# Phosphatidylinositol species in mouse NIH-3T3 fibroblasts after 48 h etoposide

NIH-3T3 fibroblasts from mouse were exposed to etoposide, a topoisomerase II poison that causes DNA double-strand breaks and apoptosis, or to DMSO vehicle for 48 hours. Their phosphatidylinositol species were then measured by targeted LC-MS/MS.

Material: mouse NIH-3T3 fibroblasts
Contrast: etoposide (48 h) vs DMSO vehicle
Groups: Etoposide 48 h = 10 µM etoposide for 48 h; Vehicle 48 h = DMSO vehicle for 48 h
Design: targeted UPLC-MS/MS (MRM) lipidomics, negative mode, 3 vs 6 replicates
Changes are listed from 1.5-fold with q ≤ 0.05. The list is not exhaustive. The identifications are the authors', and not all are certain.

Of 12 compounds compared, 2 were higher and 2 lower in “Etoposide 48 h” than in “Vehicle 48 h”.

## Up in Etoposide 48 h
name,fold,consistent replicates
PI 16:0_20:3,2-fold,3/3
PI 18:0_22:5,1.5-fold,3/3

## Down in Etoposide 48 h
name,fold,consistent replicates
PI 16:1_18:1,1.8-fold,3/3
PI 18:1_18:1,1.6-fold,3/3

Polyunsaturated PI 16:0_20:3 and PI 18:0_22:5 rise, while PI 16:1_18:1 and PI 18:1_18:1 fall. Treatments acting by quite different mechanisms give a similar pattern, so this looks like a general response to cytotoxic stress rather than one specific to DNA damage.